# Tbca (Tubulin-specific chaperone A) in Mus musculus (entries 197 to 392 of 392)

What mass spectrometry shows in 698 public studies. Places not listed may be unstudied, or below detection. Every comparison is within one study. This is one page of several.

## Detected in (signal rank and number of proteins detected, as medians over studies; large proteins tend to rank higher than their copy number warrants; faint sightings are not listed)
cancer-associated fibroblasts | rank 1500 of 5500 (1 study)
cultured hippocampal neurons | rank 1400 of 4400 (1 study)
gastruloids | rank 1500 of 5000 (1 study)
kidney abscess (Mus musculus with Staphylococcus aureus) | rank 950 of 2100 (1 study)
naive CD8+ T cells | rank 1400 of 4700 (2 studies, 1000 to 1800)
cerebellum | rank 1300 of 3600 (11 studies, middle half 1100 to 1700)
forearm bone | rank 1700 of 6400 (1 study)
subcutaneous white adipose tissue | rank 1600 of 6100 (3 studies, 1000 to 1700)
embryo head | rank 1800 of 7400 (1 study)
diaphragm | rank 1700 of 6100 (1 study)
gonadal adipose tissue | rank 1700 of 6400 (1 study)
T-cell blasts | rank 1400 of 4100 (1 study)
superior mesenteric artery | rank 1100 of 2400 (1 study)
peritoneal mast cells | rank 1500 of 4700 (1 study)
hepatoma cells | rank 2000 of 8600 (1 study)
naive CD4+ T cells | rank 1000 of 2300 (2 studies, 840 to 1200)
forebrain | rank 1500 of 4700 (2 studies, 1200 to 1800)
glomerulus | rank 1400 of 4200 (5 studies, 290 to 1600)
retina | rank 1500 of 4400 (11 studies, middle half 1300 to 1800)
liver sinusoidal endothelial cells | rank 1800 of 6500 (1 study)
splenic CD4+ T cells | rank 900 of 1700 (1 study)
back skin | rank 1400 of 3600 (1 study)
distal colon | rank 1700 of 6000 (1 study)
corpus callosum | rank 1500 of 4500 (1 study)
heart | rank 1400 of 4000 (28 studies, middle half 1100 to 1600)
C2C12 myotubes | rank 1400 of 3800 (3 studies, 470 to 3400)
podocytes | rank 1700 of 5500 (2 studies, 960 to 2400)
soleus muscle | rank 1500 of 4500 (6 studies, 780 to 2300)
Pfa1 embryonic fibroblasts | rank 1200 of 2800 (1 study)
proximal colon | rank 1800 of 5900 (1 study)
ML-1 cells | rank 2000 of 7000 (1 study)
natural killer cells | rank 1600 of 4600 (1 study)
frontal cortex | rank 1700 of 5400 (2 studies, 1500 to 1900)
iKras PDAC cells | rank 1700 of 5100 (1 study)
muscle-tendon junction | rank 1400 of 3400 (1 study)
brain | rank 1700 of 5100 (39 studies, middle half 1100 to 2200)
cortical astrocytes | rank 1900 of 6500 (1 study)
brain endothelial cells | rank 1600 of 4300 (5 studies, 460 to 1800)
ventral tegmental area | rank 1400 of 3200 (1 study)
type II pneumocytes | rank 960 of 1600 (1 study)
Y1 cells | rank 1400 of 3400 (1 study)
hippocampus | rank 1600 of 4500 (35 studies, middle half 1300 to 2200)
Purkinje cells | rank 1200 of 2600 (1 study)
alveolar type 2 cells | rank 1500 of 3700 (1 study)
cortical GFP-negative cells | rank 1500 of 3900 (2 studies, 1200 to 1800)
colon | rank 1400 of 3300 (12 studies, middle half 1200 to 1600)
brainstem | rank 1700 of 5000 (2 studies, 1200 to 2200)
ileum | rank 1900 of 6100 (1 study)
Pfa1 cells | rank 1600 of 4100 (1 study)
small intestine | rank 1900 of 6000 (2 studies, 800 to 3000)
AML cells | rank 1900 of 5600 (1 study)
immortalized macrophages | rank 1500 of 3400 (2 studies, 1100 to 1800)
gastrocnemius muscle | rank 1600 of 4100 (3 studies, 1600 to 2700)
rectus femoris muscle | rank 1300 of 2700 (1 study)
kidney cortex | rank 1100 of 1800 (1 study)
circle of Willis | rank 1600 of 4000 (1 study)
C2C12 cells | rank 2000 of 6100 (2 studies, 570 to 3400)
sublingual gland | rank 1600 of 3900 (1 study)
small intestine epithelium | rank 1700 of 4200 (2 studies, 1600 to 1800)
bone marrow monocytes | rank 1700 of 4100 (1 study)
primary neurons | rank 2500 of 9200 (1 study)
Th17 cells | rank 1500 of 3100 (1 study)
MIN6 cells | rank 2000 of 5600 (2 studies, 1700 to 2200)
calvaria | rank 1800 of 4600 (1 study)
retinal progenitor cells | rank 1900 of 4700 (1 study)
NCU10K cells | rank 1600 of 3600 (1 study)
motor cortex | rank 1200 of 2100 (1 study)
cerebral cortex | rank 2100 of 5600 (12 studies, middle half 1800 to 2400)
cecum | rank 1800 of 4200 (1 study)
skeletal muscle | rank 1700 of 3700 (10 studies, middle half 1500 to 2000)
kidney medullary cells | rank 1800 of 4200 (1 study)
colon epithelial cells | rank 2200 of 5800 (4 studies, 680 to 2800)
bone marrow pro/pre-B cells | rank 1800 of 4200 (1 study)
CLU177 cells | rank 1800 of 4100 (1 study)
tendon | rank 1800 of 3600 (1 study)
submandibular gland | rank 1900 of 3900 (1 study)
thoracic aorta | rank 2700 of 7900 (1 study)
olfactory bulb | rank 1900 of 3600 (3 studies, 810 to 2200)
prefrontal cortex | rank 2300 of 5600 (4 studies, 1500 to 3100)
B16-F10 cells | rank 2700 of 7400 (1 study)
abscess interface (Mus musculus with Staphylococcus aureus) | rank 1500 of 2200 (1 study)
glomerular endothelial cells | rank 2000 of 4000 (1 study)
muscle | rank 1900 of 3500 (2 studies, 1400 to 2300)
muscle satellite cells | rank 1600 of 2700 (1 study)
quadriceps muscle | rank 1800 of 3100 (3 studies, 1400 to 2200)
hepatocytes | rank 2600 of 6600 (3 studies, 480 to 3600)
spinal cord macrophages | rank 3000 of 8400 (1 study)
kidney glomerulus | rank 3100 of 8800 (1 study)
cardiomyocytes | rank 2500 of 5800 (2 studies, 1900 to 3200)
hematopoietic stem cells | rank 2400 of 5100 (2 studies, 660 to 4200)
IMG microglial cells | rank 3000 of 7700 (2 studies, 2300 to 3700)
hippocampal neurons | rank 3200 of 7300 (2 studies, 2600 to 3700)
N9 microglia | rank 3000 of 6300 (1 study)
colon epithelium (Mus musculus with Citrobacter rodentium) | rank 3100 of 6300 (1 study)
mesangial cells | rank 2300 of 3500 (1 study)
lung adenocarcinoma cells | rank 2900 of 5500 (1 study)
blood myeloid cells | rank 3000 of 6000 (1 study)
paw skin | rank 3300 of 6900 (2 studies, 2400 to 4200)
hippocampal graft (Homo sapiens with Mus musculus) | rank 5000 of 7600 (1 study)

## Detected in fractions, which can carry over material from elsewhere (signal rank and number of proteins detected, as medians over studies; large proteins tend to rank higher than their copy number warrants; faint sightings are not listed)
T-cell blasts, exosomes | rank 120 of 3100 (1 study)
mesothelial cells, cytosol | rank 150 of 4200 (1 study)
cortical neuron neurites, neurites | rank 240 of 4500 (1 study)
brain endothelial cells, culture medium | rank 170 of 2000 (1 study)
small intestinal epithelial cells, cytosol | rank 290 of 4900 (1 study)
iKras PDAC cells, OOPS organic phase | rank 240 of 2600 (1 study)
hepatic stellate cells, cytosol | rank 320 of 3100 (1 study)
MC38 cells, culture medium | rank 250 of 1800 (1 study)
cortical neuron soma, soma | rank 460 of 5800 (1 study)
3T3-J2 fibroblasts, culture medium | rank 210 of 1100 (1 study)
cytotoxic T cells, culture medium | rank 220 of 1000 (1 study)
stem cells, chromatin | rank 450 of 4300 (1 study)
cortical cultures, culture medium | rank 350 of 2500 (1 study)
cortical cultures, culture medium (Mus musculus with Human alphaherpesvirus 1) | rank 360 of 2600 (1 study)
gonadal white adipocytes, culture medium | rank 630 of 6900 (1 study)
T-cell blasts, T-cell immunological synaptosomes | rank 440 of 3300 (1 study)
cancer-associated fibroblasts, culture medium | rank 450 of 3400 (1 study)
bone marrow, cytoplasm | rank 720 of 7300 (1 study)
Neuro-2a cells, soluble fraction | rank 310 of 1300 (1 study)
dental epithelium, nucleus | rank 390 of 2000 (1 study)
astrocytes, culture medium | rank 550 of 3400 (1 study)
bone marrow neutrophils, neutrophil extracellular traps | rank 650 of 4600 (1 study)
heart, decellularized extracellular matrix | rank 510 of 2600 (1 study)
bone marrow neutrophils, neutrophil extracellular traps (Mus musculus with SFTS virus) | rank 710 of 4200 (1 study)
MH-S cells, extracellular vesicles | rank 820 of 4300 (1 study)
pancreatic cancer cells, culture medium | rank 670 of 2800 (1 study)
9091 pancreatic cancer cells, culture medium | rank 690 of 2700 (1 study)
brain microvessels, microvascular fragments | rank 1300 of 9100 (1 study)
primary hepatocytes, culture medium | rank 800 of 2900 (1 study)
liver, cytoplasm | rank 1500 of 6600 (1 study)
pancreas, soluble fraction | rank 1200 of 4000 (1 study)
mesothelial cells, membranes | rank 1600 of 6000 (1 study)
bone marrow, membranes | rank 2300 of 8900 (1 study)

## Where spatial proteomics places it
cytosol | E14TG2a cells
cytoplasm | liver

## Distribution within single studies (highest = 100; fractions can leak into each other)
lung 100, spleen 52, thymus 48, kidney 14
late 2-cell embryo 100, 4-cell embryo 84, MII oocytes 75, morula 72, down to blastocyst 29
BV-2 cells 100, cultured microglia 49, microglia 26
small intestine 100, kidney 80, liver 78, heart 70, down to bone marrow 23
sciatic nerve 100, dorsal spinal cord 63, dorsal root ganglion 42, paw skin 18
fractions of neural stem cells: cytosol 100, whole 37, nucleus 4

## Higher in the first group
conditioned medium of lethally irradiated mouse 3T3-J2 fibroblast feeder cells; low-quality vs standard-quality feeder layer, medium at 16 h: 1.8× (n=3)
primary B cells from mouse lymph nodes, activated in culture; LPS + IL-4 stimulation vs naive: 1.9× (n=3)
cultured early preimplantation embryos of mice; cycloheximide (9 h) vs untreated (9 h): 2.1× (n=2)
mouse embryonic stem cell-derived gastruloids; 72 h vs 0 h: 1.5× (n=3)
mouse embryonic stem cell-derived gastruloids; 96 h vs 0 h: 1.9× (n=3)
heart tissue of mice; heterozygous Chchd10 mutant knock-in vs wild type: 1.6× (n=4)
cultured primary mouse mast cells; IL-4 and IL-33 vs untreated: 1.6× (n=4)
SILAC heavy-labelled mouse MIN6 insulinoma cells; lean-mouse adipocyte EVs (ultracentrifugation) vs vehicle: 1.9× (n=4)
SILAC heavy-labelled mouse MIN6 insulinoma cells; obese-mouse adipocyte EVs (ultracentrifugation) vs vehicle: 2.1× (n=4)
mouse NIH-3T3 fibroblasts; valinomycin vs vehicle: 1.6× (n=3)
right ventricle of mice; Pkp2 conditional knockout vs control: 1.8× (n=5)
sciatic nerve of C57BL/6J mice; 14-week-old vs 4-week-old females: 1.7× (n=3)

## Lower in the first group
blastocysts from C57BL/6J female x PWK/PhJ male mice, cultured in vitro from 8-cell embryos vs full-grown oocytes of C57BL/6J female mice; blastocyst vs full-grown oocyte: 6.5× (n=2)
brain of C57BL/6J mice; 4 weeks vs 1 week of age: 2.4× (n=9)
primary CD4+ T cells from mice transduced with an empty vector; CD3/CD28 activation for 48 h vs non-stimulated, empty vector: 2.1× (n=4)
EpCAM+ colonic epithelial cells sorted from distal colon of C57BL/6 mice; wild-type C. rodentium-attached cells (6 dpi) vs uninfected: 1.8× (n=3)
EpCAM+ colonic epithelial cells sorted from distal colon of C57BL/6 mice; CRM12 C. rodentium-attached cells (6 dpi) vs uninfected: 2.1× (n=3)
EpCAM+ colonic epithelial cells sorted from distal colon of C57BL/6 mice; C. rodentium-attached vs non-attached cells, CRM12 infection at 6 dpi: 2× (n=3)
mouse embryonic fibroblasts and early iPSC colonies during reprogramming with Yamanaka factors; CYLD-deficient vs wild-type, day 3 of reprogramming: 2.3× (n=3)
mouse embryonic fibroblasts and early iPSC colonies during reprogramming with Yamanaka factors; CYLD-deficient vs wild-type, day 4 of reprogramming: 2.6× (n=3)
inguinal white adipose tissue of adult male C57BL/6J mice; high-fat diet-induced obesity vs chow-fed control: 1.6× (n=5)
mouse embryonic fibroblast (MEF) cells; osmotic stress (sucrose 450 mosm/L, 24 h) vs control medium, both mock transfected: 2× (n=5)
mouse embryonic fibroblast (MEF) cells; osmotic stress (sucrose 450 mosm/L, 24 h) vs control medium, both Bpgm knockdown: 1.6× (n=5)
mouse MH22a hepatoma cells; tirapazamine-resistant subline (kept in 5 µM tirapazamine) vs parental line: 1.4× (n=3)
oocyte-like cells (mini-oocytes) induced in culture from mouse embryonic stem cells vs fully grown oocytes collected from ovaries of mice; 4F mini-oocytes (day 21) vs in vivo fully grown oocytes: 2.3× (n=3)
oocyte-like cells (mini-oocytes) induced in culture from mouse embryonic stem cells vs fully grown oocytes collected from ovaries of mice; 8F mini-oocytes (day 21) vs in vivo fully grown oocytes: 2.4× (n=3)
mouse NIH/3T3 fibroblasts; cycloheximide vs control: 2.8× (n=4)
primary hepatocytes isolated from liver of adult male C57BL/6NTac mice and 2D-cultured vs liver of adult male C57BL/6NTac mice; 24 h 2D culture of primary hepatocytes vs whole liver: 1.7× (n=8)
serum-free conditioned medium of mouse RAW264.7 macrophage cells; DMXAA (4 h) vs DMSO: 1.6× (n=3)
microvesicles isolated from culture medium of mouse RAW 264.7 macrophages; Mycobacterium abscessus infection vs uninfected: 1.5× (n=3)
flow-sorted splenic CD4+ T cells from Plasmodium chabaudi-infected mice at day 6 of infection; activated (CD11a-positive) vs control (CD11a-negative) CD4+ T cells, in wild-type mice: 2.6× (n=3)
flow-sorted splenic CD4+ T cells from Plasmodium chabaudi-infected mice at day 6 of infection; activated (CD11a-positive) vs control (CD11a-negative) CD4+ T cells, in P2rx7 knockout mice: 1.8× (n=3)
murine T cells; hypoxia vs normoxia, wild type: 1.6× (n=4)

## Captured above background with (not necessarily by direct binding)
anti-HA lysosome immunoprecipitates from mouse Neuro-2a neuroblastoma cells; TMEM192-3xHA anti-HA LysoIP vs untagged background, cells expressing human APOE3: 12× (n=3)

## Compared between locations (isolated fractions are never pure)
extracellular vesicles from mouse 4T1 breast cancer cells; MoVes vs large EVs: 1.5× lower (n=3)
Mus musculus; brain capillary fraction vs whole brain lysate: 5.7× lower (n=4)
Mus musculus; GFP-positive interneurons vs GFP-negative cells, both from sham mice: 2.1× higher (n=6)
Mus musculus; dorsal spinal cord vs dorsal root ganglia: 1.5× higher (n=6)
FACS-sorted cells from mouse embryonic stem cell-derived gastruloids; BFP-positive vs reporter-negative cells: 1.8× lower (n=3)
FACS-sorted cells from mouse embryonic stem cell-derived gastruloids; GFP-positive vs reporter-negative cells: 1.6× lower (n=3)
FACS-sorted cells from mouse embryonic stem cell-derived gastruloids; RFP-positive vs reporter-negative cells: 2× lower (n=3)
Mus musculus nuclear extract; kidney vs liver, ZT4: 2.2× higher (n=3)
Mus musculus nuclear extract; kidney vs liver, ZT7: 1.9× higher (n=3)
heart tissue of mice; left atrium vs left ventricle: 1.5× lower (n=3)
Mus musculus; Lgr5-high cells vs Lgr5-low cells: 1.5× higher (n=12)
Mus musculus; lung vs kidney: 5.9× higher (n=3)
mouse neural stem cells; nucleus vs whole cell input: 8.8× lower (n=4)
mouse neural stem cells; nucleus vs cytosol: 24× lower (n=4)
Mus musculus; sorted mast cells vs total peritoneal exudate cells: 1.6× lower (n=6)
Mus musculus; pDC vs cDC2: 1.6× higher (n=4)
Mus musculus; epithelial cell-enriched fraction vs whole jejunum tissue: 1.6× lower (n=9)
Mus musculus T-cell blasts; TIS vs parental cell lysate: 7.7× higher (n=3)
Mus musculus T-cell blasts; exosomes vs parental cell lysate: 61× higher (n=3)
Mus musculus T-cell blasts; TIS vs parental cell lysate: 12× higher (n=3)
Mus musculus T-cell blasts; exosomes vs parental cell lysate: 28× higher (n=3)

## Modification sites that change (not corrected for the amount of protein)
Y48 phosphotyrosine (P48428): mouse NMuMG mammary epithelial cells stably expressing the indicated construct; Fgfr2 lacking exon 18 vs full-length Fgfr2: 1.7× higher (n=3)